# Linoleoylcholine

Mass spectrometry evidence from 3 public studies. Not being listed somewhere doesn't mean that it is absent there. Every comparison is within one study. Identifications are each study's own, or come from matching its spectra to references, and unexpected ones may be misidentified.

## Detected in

blood plasma (Mus musculus)  2 studies
blood plasma (Homo sapiens)  1 study
blood serum (Homo sapiens)  1 study
blood serum (Homo sapiens with Plasmodium falciparum)  1 study
feces (Mus musculus)  1 study